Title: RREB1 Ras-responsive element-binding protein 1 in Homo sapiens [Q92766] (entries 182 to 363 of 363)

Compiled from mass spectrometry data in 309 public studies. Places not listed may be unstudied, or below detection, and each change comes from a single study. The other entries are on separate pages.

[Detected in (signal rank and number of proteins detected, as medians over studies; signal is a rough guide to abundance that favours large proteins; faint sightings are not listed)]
embryoid bodies; #4800 of 7200 (1 study)
HUVEC; #5400 of 8900 (2 studies, 4700 to 6000)
LNCaP AI cells; #4700 of 6700 (1 study)
cultured cancer cells; #5200 of 8300 (1 study)
OPM-2 cells; #5200 of 8100 (1 study)
aortic endothelial cells; #5400 of 8600 (1 study)
LP-1 cells; #5300 of 8100 (1 study)
liver endothelial cells; #5400 of 8400 (1 study)
SW1463 cells; #5400 of 8600 (1 study)
prostate cancer organoids; #4900 of 7100 (1 study)
Ewing sarcoma cells; #5000 of 7300 (1 study)
kidney endothelial cells; #5400 of 8500 (1 study)
lentoid bodies; #5500 of 8700 (1 study)
lung endothelial cells; #5500 of 8500 (1 study)
valve interstitial cells; #5200 of 7600 (1 study)
U2OS cells; #5400 of 8000 (3 studies, 4700 to 6000)
leukemic stem/progenitor cells; #5300 of 7800 (1 study)
cardiac endothelial cells; #5500 of 8400 (1 study)
PSN1 cells; #5800 of 8900 (1 study)
medulloblastoma; #5700 of 8200 (1 study)
medulloblastoma tumor; #5700 of 8300 (1 study)
PANC-1 cells; #5900 of 8600 (1 study)
PC-3 cells; #6100 of 9000 (1 study)
colorectal tumor; #6600 of 10000 (1 study)
SH-SY5Y cells; #6600 of 9500 (2 studies, 6500 to 6600)

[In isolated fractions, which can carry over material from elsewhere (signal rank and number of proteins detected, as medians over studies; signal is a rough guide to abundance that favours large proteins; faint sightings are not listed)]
Huh7 cells, nucleus; #620 of 4200 (1 study)
KBM-7 cells, chromatin; #930 of 3200 (1 study)
HEK293 cells, chromatin; #1200 of 4500 (1 study)

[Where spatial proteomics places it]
nucleus; NCI-H2009 cells, HEK293 cells
nucleus, including nucleolus; HCC827 cells, MCF7 cells

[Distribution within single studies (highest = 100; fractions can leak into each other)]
bone cancer cell lines 100, autonomic ganglia cancer cell lines 79, haematopoietic and lymphoid cancer cell lines 74, upper aerodigestive tract cancer cell lines 74, down to central nervous system cancer cell lines 27
HCC70 cells 100, HCC1569 cells 97, HCC1187 cells 95, MCF7 cells 81, down to BT-549 cells 53
HT-29 cells 100, induced pluripotent stem cells 53, RKO cells 31
embryoid bodies 100, embryonic stem cells 63, foreskin fibroblasts 51
PLB-985 cells 100, THP-1 cells 98, NB4 cells 95, MV4-11 cells 83, down to RS4;11 cells 25
Kasumi-10 cells 100, COG-LL-394h cells 90, MHH-CALL-4 cells 83, MHH-CALL-2 cells 79, down to MOLT-14 cells 36
KYSE-270 cells 100, SU.86.86 cells 39, TT cells 37, COR-L24 cells 34
HEK293T cells 100, HCT116 cells 73, U2OS cells 53, RPE1 cells 42
fractions of neural stem cells: nucleus 100, whole 16, cytosol 9

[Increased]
embryoid body differentiation vs undifferentiated stem cells — embryoid bodies differentiated from human HS980 embryonic stem cells vs human HS980 embryonic stem cells — 1.5x (n=3)
cPDS vs untreated — human HEK293T cells — 2x (n=5)
MG132 (from 2 h after infection) vs no MG132, in vaccinia virus infection at 12 h — human HFFF-TERT fibroblasts — 1.5x (n=3)
PHD2 and GSTP1 double knockout vs control — human HT29 colorectal cancer cells — 1.5x (n=3)
iPSC 201B7 vs parental dermal fibroblasts — human induced pluripotent stem cells 201B7 vs human dermal fibroblasts HDF1388 in culture — 5.9x (n=3)
day 7 of differentiation vs day 0 iPSCs — human Ff-I01 iPSCs differentiated into hepatocyte-like cells in 2D culture — 2.3x (n=3)
day 9 of differentiation vs day 0 iPSCs — human Ff-I01 iPSCs differentiated into hepatocyte-like cells in 2D culture — 2.2x (n=3)
day 11 of differentiation vs day 0 iPSCs — human Ff-I01 iPSCs differentiated into hepatocyte-like cells in 2D culture — 2.9x (n=3)
day 13 of differentiation vs day 0 iPSCs — human Ff-I01 iPSCs differentiated into hepatocyte-like cells in 2D culture — 2.7x (n=3); this study has 2 more such comparisons
activation for 6 h vs unstimulated — human Jurkat T cells — 1.5x (n=3)
MALAT1 knockdown vs negative control — human LM3 hepatocellular carcinoma cells — quantified only in MALAT1 knockdown (n=3)
E14 (1 µM, 18 h) vs DMSO — human MM.1S multiple myeloma cells — 1.6x (n=4)
EZH2 inhibitor vs DMSO — human OCI-Ly18 diffuse large B cell lymphoma cells — 1.5x (n=4)

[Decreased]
PeS-9 (4 µM, 48 h) vs DMSO vehicle — human 22Rv1 prostate cancer cells — 2x (n=3)
22Rv1 prostate cancer cells vs benign RWPE-1 cells, both in MEM — human 22Rv1 prostate cancer cells vs human RWPE-1 benign prostate epithelial cells — 1.6x (n=3)
SARS-CoV-2 infection (24 h) vs mock — human Calu-3 cells — 1.3x (n=3)
cortical organoids (IDMA medium) vs undifferentiated iPSCs — 10-week cortical organoids differentiated from human induced pluripotent stem cells vs human induced pluripotent stem cells (UCLiOO017-A-1 line) — quantified only in iPSC (n=3)
dengue virus 2 infection vs mock, in empty-vector control cells — human Huh7.5 hepatoma cells transduced with lentivirus — 2.8x (n=5)
replicative senescent vs proliferative — NP-40-insoluble fraction of human IMR90 lung fibroblasts — 1.5x (n=4)
Inflachromene (5 days) vs untreated — proliferative early-passage human IMR90 lung fibroblasts — 2.5x (n=3)
day 7 of neuronal induction vs undifferentiated iPSCs — human iPSC-derived cells carrying doxycycline-inducible NGN2, cultured feeder-free — 13x (n=3)
day 14 of neuronal induction vs undifferentiated iPSCs — human iPSC-derived cells carrying doxycycline-inducible NGN2, cultured feeder-free — 8.2x (n=3)
day 3 of neuronal differentiation vs undifferentiated iPSCs — human KOLF2.1J iPSCs differentiated into neurons in culture — 2.2x (n=5)
day 21 of neuronal differentiation vs undifferentiated iPSCs — human KOLF2.1J iPSCs differentiated into neurons in culture — quantified only in day 0 (n=5)
day 28 of neuronal differentiation vs undifferentiated iPSCs — human KOLF2.1J iPSCs differentiated into neurons in culture — quantified only in day 0 (n=5)
chronic BRAF-inhibitor resistant vs parental, both DMSO-treated — human K029A melanoma cells — 2x (n=3)
imatinib-resistant ImR vs parental K562, both drug-free — human K562 chronic myeloid leukemia cells and their imatinib-resistant derivative ImR — 1.5x (n=4)
TGF-β1 (10 days) vs untreated — human MCF10A cells — 1.4x (n=2)
FGF2 (24 h) vs control — human MCF-7 breast cancer cells — 1.6x (n=3)
PC3 prostate cancer cells vs benign RWPE-1 cells, both in MEM — human PC3 prostate cancer cells vs human RWPE-1 benign prostate epithelial cells — 3.1x (n=3)
day 18 vs day 0 of neuronal induction, 2D culture — human ReNcell neural stem cells differentiated into neurons — 2.4x (n=2)
day 8 vs day 0 of neuronal induction, 3D culture — human ReNcell neural stem cells differentiated into neurons — 1.8x (n=2)
day 18 vs day 0 of neuronal induction, 3D culture — human ReNcell neural stem cells differentiated into neurons — 1.9x (n=2)
10 µM TBBPA vs DMSO (8 days) — in vitro differentiated human SGBS adipocytes — 2.4x (n=4)
MVA infection with cytosine arabinoside (12 h) vs mock-infected (12 h) — PMA-differentiated human THP-1 macrophages — 1.3x (n=2)

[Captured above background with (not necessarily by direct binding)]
anti-SND1 pull-down vs IgG, SARS-CoV-2 infected cells — co-immunoprecipitations from human A549-ACE2 cells — 2.3x (n=2)
PU.1-BirA vs NLS-BirA — BirA fusion streptavidin pull-downs from human CTV-1 cells — 4.1x (n=3)
PU.1 ΔQ-BirA vs NLS-BirA — BirA fusion streptavidin pull-downs from human CTV-1 cells — 3.3x (n=3)
guanidine-extracted ECM-enriched fraction vs tissue lysis buffer soluble fraction — engineered vascular tissues (fibrin-based 3D hydrogels) from primary human aortic smooth muscle cells, deglycosylated — 5.2x (n=7)
BirA*-GR pull-down vs BirA* alone, both with dexamethasone — BioID streptavidin pull-downs of BirA*-GR from human Flp-In T-REx 293 cells vs streptavidin pull-downs of BirA* control from human Flp-In T-REx 293 cells — 48x (n=2)
BirA*-ALKBH5 pull-down vs BirA* alone — streptavidin BioID pull-downs from human HEK293 T-REx Flp-In cells — 3x (n=3)
METTL3-BirA* (C-terminal) pull-down vs BirA* alone — streptavidin BioID pull-downs from human HEK293 T-REx Flp-In cells — 2.4x (n=4)
BirA*Flag-tLT330 pull-down vs BirA*Flag alone — streptavidin pull-downs from human HEK293 cells — 3.4x (n=3)
tLT330-BirA*Flag pull-down vs BirA*Flag alone — streptavidin pull-downs from human HEK293 cells — 6.3x (n=3)
BirA*-LSD1 pull-down vs BirA*-NLS — streptavidin pull-downs from human HEK293T cells transiently expressing BirA* fusion proteins — 13x (n=3)
HDAC1-BirA* pull-down vs BirA*-NLS — streptavidin pull-downs from human HEK293T cells transiently expressing BirA* fusion proteins — 8.3x (n=3)
BirA*-CoREST1 pull-down vs BirA*-NLS — streptavidin pull-downs from human HEK293T cells transiently expressing BirA* fusion proteins — 21x (n=3)
BirA*-PHF21A pull-down vs BirA*-NLS — streptavidin pull-downs from human HEK293T cells transiently expressing BirA* fusion proteins — 5.7x (n=3)
N-terminal BirA-PAX3-FOXO1 proximity labelling vs BirA alone — streptavidin pull-downs of biotinylated proteins from human HEK293T cells — quantified only in N-BirA PAX3-FOXO1 (n=4)
C-terminal BirA-PAX3-FOXO1 proximity labelling vs BirA alone — streptavidin pull-downs of biotinylated proteins from human HEK293T cells — quantified only in C-BirA PAX3-FOXO1 (n=4)
TRMT112-BirA* pull-down vs BirA* alone — BioID streptavidin pull-downs from human HEK293T cells — 4x (n=5)
TRMT112-BirA* pull-down vs eGFP-BirA* — BioID streptavidin pull-downs from human HEK293T cells — 4.1x (n=5)
MAFG miniTurbo pull-down (DMSO) vs NLS-miniTurbo control — streptavidin pull-downs of biotinylated proteins from human HEK293T cells expressing miniTurbo fusions — 41x (n=2)
APEX2-lamin A fusion vs free APEX2 — streptavidin pull-downs of biotinylated proteins from live human HEK293T cells expressing APEX2 constructs — 2.2x (n=4)
GFP-LSD1 pull-down vs control pull-down — anti-GFP pull-downs from nuclear extracts of human K562 cells — 510x (n=3)
FOXA1-BioID vs GFP-BioID — streptavidin pull-downs of BioID fusions from human LNCaP cells — 4.8x (n=3)
H3K9me3-targeted ProtA-Turbo vs IgG-targeted control — streptavidin pull-downs after antibody-targeted ProtA-Turbo biotinylation in human MCF7 cells — 2.2x (n=3)
MAF long isoform-BioID2-HA pull-down vs myc-BioID2 alone — streptavidin pull-downs of biotinylated proteins from human MCF7 cells — 20x (n=2)
MAF short isoform-BioID2-HA pull-down vs myc-BioID2 alone — streptavidin pull-downs of biotinylated proteins from human MCF7 cells — 22x (n=2)
myc-BioID2-MAF long isoform pull-down vs myc-BioID2 alone — streptavidin pull-downs of biotinylated proteins from human MCF7 cells — 26x (n=2)
myc-BioID2-MAF short isoform pull-down vs myc-BioID2 alone — streptavidin pull-downs of biotinylated proteins from human MCF7 cells — 35x (n=2)
C/EBPα p42-BirA vs BirA alone — neutravidin pull-downs of biotinylated proteins from human NB4 cells expressing BirA ligase — 14x (n=8)
C/EBPα p30-BirA vs BirA alone — neutravidin pull-downs of biotinylated proteins from human NB4 cells expressing BirA ligase — 6.6x (n=4)
EZH2 ProtA-TurboID vs IgG control, after DMSO — human NCI-H69 small cell lung cancer cells — 2.4x (n=3)
TurboID-TRIM52 pull-down vs TurboID-EGFP pull-down, both untreated — streptavidin pull-downs of biotinylated proteins from human RKO cells expressing TurboID-TRIM52 vs streptavidin pull-downs of biotinylated proteins from human RKO cells expressing TurboID-EGFP — quantified only in TRIM52 untreated (n=3)
anti-SUMO2/3 IP vs control IgG IP, in wild-type cells — immunoprecipitates from human U2OS cells — quantified only in WT SUMO2/3 IP (n=3)
anti-SUMO2/3 IP vs control IgG IP, in SENP3 knockout cells — immunoprecipitates from human U2OS cells — quantified only in KO SUMO2/3 IP (n=3)
TurboID-Δ133p53β pull-down vs TurboID alone — streptavidin pull-downs from human U2OS Flp-In T-REx cells expressing TurboID fusions, induced with tetracycline for 24 h — 2.2x (n=3)
H3K9me3-targeted ProtA-Turbo vs IgG-targeted control — streptavidin pull-downs after antibody-targeted ProtA-Turbo biotinylation in human U937 cells — 2.3x (n=3)
SUMO2/3 pull-down vs IgG control pull-down, vehicle-treated — RIME chromatin pull-downs from human VCaP cells — quantified only in SUMO DMSO vehicle (n=3)
TurboID-MAFG proximity labeling vs TurboID-NLS control — streptavidin pull-downs of biotinylated proteins from human WM164 melanoma cells expressing TurboID — 2.3x (n=3)

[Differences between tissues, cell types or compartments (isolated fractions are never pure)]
blood outgrowth endothelial cells vs umbilical vein endothelial cells, both untreated — Homo sapiens — 1.9x lower (n=3)
nucleus vs cytosol, resting cells — Homo sapiens CD4+ T cells — 6.1x higher (n=3)
nuclear vs cytoplasmic fraction, mock-infected — Homo sapiens foreskin fibroblasts — quantified only in Nucleus mock (n=3)
HCT116 vs HCT15 cells, both with BSA vehicle — Homo sapiens — 1.6x lower (n=6)
nuclear fraction vs cytoplasmic fraction — Homo sapiens HEK293F cells — quantified only in nucleus input (n=4)
HT-29 cells vs iPSCs — Homo sapiens — 1.9x higher (n=3)
nucleus vs whole cell input — human neural stem cells — 5.2x higher (n=4)
nucleus vs cytosol — human neural stem cells — 9.7x higher (n=4)
RKO cells vs iPSCs — Homo sapiens — 1.7x lower (n=3)

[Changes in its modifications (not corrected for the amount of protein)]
K1400 acetylation (Q92766): MS-275 (3 µM, 24 h) vs untreated — human HAP1 cells — 1.6x higher (n=3)
K1400 acetylation (Q92766): HDAC3 knockout with catalytically inactive HDAC3 vs wild type — human HAP1 cells — 2.1x higher (n=3)
K189 acetylation (Q92766): MS-275 (3 µM, 6 h) vs untreated — human HAP1 cells — 3x higher (n=3)
K189 acetylation (Q92766): MS-275 (3 µM, 24 h) vs untreated — human HAP1 cells — 3.8x higher (n=3)
K189 acetylation (Q92766): catalytically inactive HDAC2 transgene vs wild type — human HAP1 cells — 3.8x higher (n=3)
K189 acetylation (Q92766): HDAC2 knockout with catalytically inactive HDAC2 vs wild type — human HAP1 cells — 4.8x higher (n=3)
K189 acetylation (Q92766): HDAC3 knockout with catalytically inactive HDAC3 vs wild type — human HAP1 cells — 4.1x higher (n=3)
K215 acetylation (Q92766): HDAC3 knockout with catalytically inactive HDAC3 vs wild type — human HAP1 cells — 1.7x higher (n=3)
K948 acetylation (Q92766): HDAC3 knockout with catalytically inactive HDAC3 vs wild type — human HAP1 cells — 2.2x higher (n=3)
S1122 phosphorylation (Q92766): 4 days vs 0 min of differentiation — human pluripotent stem cells differentiating into cerebral organoids — 1.3x higher (n=4)
S1134 and/or S1135 phosphorylation (Q92766): vvDD-IL2 vaccinia virus infection vs mock — human PANC-1 pancreatic carcinoma cells — 1.4x higher (n=4)
S1140 phosphorylation (Q92766): 10% serum (10 min) vs untreated — human BT-474 cells — 1.6x higher (n=4)
S1140 phosphorylation (Q92766): 10% serum (10 min) vs untreated — human DLD-1 cells — 3.2x lower (n=4)
S1167 phosphorylation (Q92766): 30 min anti-IgM stimulation vs unstimulated, both with DMSO solvent — human BL-2 Burkitt lymphoma cells — 1.8x lower (n=2)
S1167 phosphorylation (Q92766): orthochromatic stage vs polychromatophilic stage — FACS-sorted erythroid cells from in vitro differentiation of human CD34+ hematopoietic stem and progenitor cells — 6.5x higher (n=4)
S1167 phosphorylation (Q92766): MRTX1257 (24 h) vs DMSO — human NCI-H358 lung cancer cells — 1.6x lower (n=4)
S1167 phosphorylation (Q92766): 10% serum (10 min) vs untreated — human HaCaT cells — 1.9x lower (n=4)
S1167 phosphorylation (Q92766): activation for 6 h vs unstimulated — human Jurkat T cells — 1.7x higher (n=3)
S1167 phosphorylation (Q92766): vvDD-IL2 vaccinia virus infection vs mock — human PANC-1 pancreatic carcinoma cells — 1.3x higher (n=4)
S1167 phosphorylation (Q92766): USP7 inhibitor (2 h) vs untreated — human retinal pigment epithelial cells — 2.2x higher (n=3)
S1167 phosphorylation (Q92766): USP7 inhibitor (4 h) vs untreated — human retinal pigment epithelial cells — 2.1x higher (n=2)
S1167 phosphorylation (Q92766): 4 days vs 0 min of differentiation — human pluripotent stem cells differentiating into cerebral organoids — 1.8x higher (n=4)
S1167 phosphorylation (Q92766): 8 days vs 0 min of differentiation — human pluripotent stem cells differentiating into cerebral organoids — 1.9x higher (n=4)
S1167 phosphorylation (Q92766): additional 10% serum (10 min) vs untreated — human SU-DHL-4 cells — 1.6x higher (n=4)
S1174 phosphorylation (Q92766): cisplatin for 24 h vs untreated, V5-CT45 cells — human OVCAR5 ovarian cancer cells — 2.2x higher (n=4)
S1174 phosphorylation (Q92766): vvDD-IL2 vaccinia virus infection vs mock — human PANC-1 pancreatic carcinoma cells — 1.4x lower (n=4)
S1219 phosphorylation (Q92766): hypoxia and glucose deprivation vs normoxia and glucose-replete — human 5637 bladder cancer cells — quantified only in 5637 normoxia (n=3)
S1219 phosphorylation (Q92766): cisplatin for 24 h vs untreated, V5 control cells — human OVCAR5 ovarian cancer cells — 4x higher (n=4)
S1219 phosphorylation (Q92766): cisplatin for 24 h vs untreated, V5-CT45 cells — human OVCAR5 ovarian cancer cells — 3.7x higher (n=4)
S1225 phosphorylation (Q92766): hypoxia and glucose deprivation vs normoxia and glucose-replete — human 5637 bladder cancer cells — quantified only in 5637 normoxia (n=3)
S1238 phosphorylation (Q92766): cisplatin for 24 h vs untreated, V5 control cells — human OVCAR5 ovarian cancer cells — quantified only in V5 untreated (n=4)
S1238 phosphorylation (Q92766): LB-100 (4 µM, 12 h) vs untreated — human SW-480 colorectal adenocarcinoma cells — quantified only in LB-100 (n=4)
S1273 phosphorylation (Q92766): 10% serum (10 min) vs untreated — human HaCaT cells — 29x lower (n=4)
S1320 phosphorylation (Q92766): differentiated adipocytes (solvent) vs preadipocytes — differentiated human SGBS adipocytes at day 12 vs human SGBS preadipocytes — 6x higher (n=4)
S1320 phosphorylation (Q92766): ETC-159 (56 h) vs vehicle — orthotopic xenograft tumours of human HPAF-II pancreatic cancer cells in NSG mice — 1.6x lower (n=5)
S1475 phosphorylation (Q92766): CT45 siRNA vs control siRNA, untreated — human 59M ovarian cancer cells — 3.5x lower (n=4)
S1475 phosphorylation (Q92766): monkeypox virus infection (24 h) vs mock — human foreskin fibroblast HFF-1 cells — quantified only in MPXV 24 h (n=5)
S161 phosphorylation (Q92766): 10% serum (10 min) vs untreated — human cardiac myocytes (HCM) in culture — 2x higher (n=4)
S161 phosphorylation (Q92766): cisplatin for 24 h vs untreated, V5 control cells — human OVCAR5 ovarian cancer cells — 1.6x lower (n=4)
S161 phosphorylation (Q92766): cisplatin for 24 h vs untreated, V5-CT45 cells — human OVCAR5 ovarian cancer cells — 1.9x lower (n=4)
S175 phosphorylation (Q92766): 30 min anti-IgM stimulation vs unstimulated, both with DMSO solvent — human BL-2 Burkitt lymphoma cells — 2.4x higher (n=2)
S175 phosphorylation (Q92766): 10% serum (10 min) vs untreated — human BT-474 cells — 2.2x higher (n=4)
S175 phosphorylation (Q92766): 10% serum (10 min) vs untreated — human HaCaT cells — 4.6x higher (n=4)
S175 phosphorylation (Q92766): glucagon vs vehicle — human hepatocellular carcinoma cells, phosphopeptide-enriched — 4.9x higher (n=4)
S175 phosphorylation (Q92766): vvDD-IL2 vaccinia virus infection vs mock — human PANC-1 pancreatic carcinoma cells — 1.7x higher (n=4)
S175 phosphorylation (Q92766): SCF (8 min) vs untreated — human skin-derived mast cells cultured from skin — quantified only in SCF 8 min (n=3)
S175 phosphorylation (Q92766): SCF (8 min) vs untreated — human skin-derived mast cells cultured from foreskin tissue — quantified only in SCF 8 min (n=3)
S175 phosphorylation (Q92766): 4 days vs 0 min of differentiation — human pluripotent stem cells differentiating into cerebral organoids — 1.5x higher (n=4)
S175 phosphorylation (Q92766): additional 10% serum (10 min) vs untreated — human SU-DHL-4 cells — 2.5x higher (n=4)
S175 phosphorylation (Q92766): LB-100 (4 µM, 12 h) vs untreated — human SW-480 colorectal adenocarcinoma cells — 2.2x higher (n=4)
S180 phosphorylation (Q92766): additional 10% serum (10 min) vs untreated — human SU-DHL-4 cells — 7.7x higher (n=4)
S236 phosphorylation (A0A087X055): DYRK1A(WT)-SFB overexpression vs parental — human RPE-1 retinal pigment epithelial cells — 2.1x higher (n=4)
S236 phosphorylation (A0A087X055): kinase-dead DYRK1A(K188R)-SFB vs wild-type DYRK1A-SFB overexpression — human RPE-1 retinal pigment epithelial cells — 2.3x lower (n=4)
S244 phosphorylation (A0A087X055): DYRK1A(WT)-SFB overexpression vs parental — human RPE-1 retinal pigment epithelial cells — 1.4x higher (n=4)
S244 phosphorylation (A0A087X055): kinase-dead DYRK1A(K188R)-SFB vs wild-type DYRK1A-SFB overexpression — human RPE-1 retinal pigment epithelial cells — 1.7x lower (n=4)
S36 phosphorylation (Q92766): SCF (30 min) vs untreated — human skin-derived mast cells cultured from skin — 2x lower (n=3)
S36 phosphorylation (Q92766): SCF (30 min) vs untreated — human skin-derived mast cells cultured from foreskin tissue — 2x lower (n=3)
S36 phosphorylation (Q92766): 4 days vs 0 min of differentiation — human pluripotent stem cells differentiating into cerebral organoids — 1.3x higher (n=4)
S42 phosphorylation (Q92766): orthochromatic stage vs polychromatophilic stage — FACS-sorted erythroid cells from in vitro differentiation of human CD34+ hematopoietic stem and progenitor cells — 5.4x lower (n=4)
S42 phosphorylation (Q92766): 10% serum (10 min) vs untreated — human HaCaT cells — 6.3x lower (n=4)
S42 phosphorylation (Q92766): vvDD-IL2 vaccinia virus infection vs mock — human PANC-1 pancreatic carcinoma cells — 1.3x lower (n=4)
S42 phosphorylation (Q92766): 8 days vs 0 min of differentiation — human pluripotent stem cells differentiating into cerebral organoids — 1.3x lower (n=4)
T1318 phosphorylation (Q92766): 10% serum (10 min) vs untreated — human HaCaT cells — 11x lower (n=4)